# Spt6 Transcription elongation factor SPT6 in Drosophila melanogaster [Q9W420]

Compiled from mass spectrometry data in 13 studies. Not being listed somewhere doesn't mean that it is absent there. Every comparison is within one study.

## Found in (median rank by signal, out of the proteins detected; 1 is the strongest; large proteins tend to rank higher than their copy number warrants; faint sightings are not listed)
• S2R+ cells; no. 600 of 4200 (1 study)
• preblastoderm embryo extract; no. 1400 of 2500 (1 study)
• head; no. 3000 of 5800 (2 studies, 2600 to 3400)
• prepupa; no. 3900 of 6900 (1 study)

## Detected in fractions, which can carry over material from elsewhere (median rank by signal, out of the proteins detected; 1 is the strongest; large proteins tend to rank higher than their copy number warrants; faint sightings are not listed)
• embryo, nuclear matrix; no. 120 of 1300 (1 study)
• L2-4 cells, final pellet; no. 520 of 3300 (1 study)
• embryo, nucleus; no. 550 of 3600 (1 study)
• Kc167 cells, nucleus; no. 930 of 3600 (1 study)
• S2 cells, lipid droplets; no. 1100 of 4100 (1 study)

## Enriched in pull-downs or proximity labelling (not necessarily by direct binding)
• Vasa-GFP pull-down vs GFP alone, in anti-GFP pull-downs from ovaries of transgenic Drosophila melanogaster flies: quantified only in Vasa (n=3)
• UV crosslinked vs non-crosslinked, in oligo-dT polyA+ RNA pull-downs from Drosophila S2 cells: 4.7-fold (n=3)
• anti-RPII215 IP vs control IgG IP, untreated cells, in immunoprecipitates from Drosophila melanogaster S2 cells: 2.2-fold (n=6)
• anti-RPII215 IP from UV-irradiated cells vs control IgG IP, in immunoprecipitates from Drosophila melanogaster S2 cells: 3.8-fold (n=6)